PE O-16:1_18:3

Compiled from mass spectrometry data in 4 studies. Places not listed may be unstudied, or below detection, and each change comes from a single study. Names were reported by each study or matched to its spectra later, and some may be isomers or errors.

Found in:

- tongue (Homo sapiens) — 1 study
- blood plasma (Homo sapiens) — 1 study
- A549 cells (Homo sapiens) — 1 study
- A549 cells (Homo sapiens with Rickettsia parkeri) — 1 study
- pancreatic cancer cells (Mus musculus) — 1 study

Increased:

- alpha-eleostearic acid (50 uM, 24 h) vs vehicle, in RPMI — mouse pancreatic ductal adenocarcinoma mPDAC1 cells cultured in RPMI — quantified only in RPMI a-ESA (n=3)
- alpha-eleostearic acid (50 uM, 24 h) vs vehicle, in TIFM — mouse pancreatic ductal adenocarcinoma mPDAC1 cells cultured in tumor interstitial fluid medium (TIFM) — 2400× (n=3)
- alpha-eleostearic acid (50 uM, 24 h) vs vehicle, in TIFM plus arginine — mouse pancreatic ductal adenocarcinoma mPDAC1 cells cultured in TIFM supplemented with arginine (1.149 mM) — 880× (n=3)
- tung oil-BSA vs fatty acid-free BSA, cells in TIFM — mouse mPDAC1 pancreatic cancer cells cultured in TIFM (tumor interstitial fluid medium) — quantified only in TIFM tung oil (n=3)
- lipid-depleted vs lipid-replete serum, in TIFM — KrasG12D; Trp53-null mouse pancreatic ductal adenocarcinoma cells (mPDAC1) cultured in TIFM — 6.5× (n=3)